**YWHAG, 14_3_3 domain-containing protein, Macaca fascicularis**

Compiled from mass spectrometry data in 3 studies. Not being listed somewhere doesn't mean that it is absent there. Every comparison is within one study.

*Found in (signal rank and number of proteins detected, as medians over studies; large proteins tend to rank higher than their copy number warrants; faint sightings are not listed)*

- cerebral cortex	no. 63 of 5300 (1 study)
- spinal cord	no. 68 of 5200 (1 study)
- liver	no. 790 of 4300 (1 study)

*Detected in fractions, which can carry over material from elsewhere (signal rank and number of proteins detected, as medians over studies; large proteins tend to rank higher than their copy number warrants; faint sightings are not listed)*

- cerebral cortex, synaptosomes	no. 83 of 7900 (1 study)